# Human serum from healthy controls: a Lyme disease biomarker panel of lipids, acylcarnitines, bile acids and eicosanoids

Serum was collected from healthy people living in regions where Lyme disease is common and in regions where it is not. It was analysed by untargeted reversed-phase LC-MS in positive ion mode. The molecules reported are a small panel chosen because they separated early Lyme disease patients from controls. They cover lysophospholipids, a sphingomyelin, short- and medium-chain acylcarnitines, conjugated bile acids and arachidonic-acid-derived eicosanoids.

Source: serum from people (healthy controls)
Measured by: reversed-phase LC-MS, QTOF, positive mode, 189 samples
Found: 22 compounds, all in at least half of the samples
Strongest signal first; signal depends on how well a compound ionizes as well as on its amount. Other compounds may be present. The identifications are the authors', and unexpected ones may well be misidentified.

LPC 16:0; LPC 18:0; LPC O-18:0; SM 18:1;O2/16:0; Glycodeoxycholic acid; Acetylcarnitine; CAR 10:0; Glycochenodeoxycholic acid; Glycocholic acid; LPC 20:0; CAR 8:0; CAR 3:0; Glycoursodeoxycholic acid; CAR 6:0; Taurodeoxycholic acid; Arachidonic acid; Glycolithocholic acid; Sphingosine 16:0;O2; Taurochenodeoxycholic acid; PGB2; HETE; 12-Oxo-LTB4.

Eicosanoids such as HETE, PGB2 and 12-oxo-LTB4 sit at the bottom, as expected for locally acting mediators. Peak areas depend on how well each compound ionizes, so ranks across chemical classes are only a rough guide to relative amounts.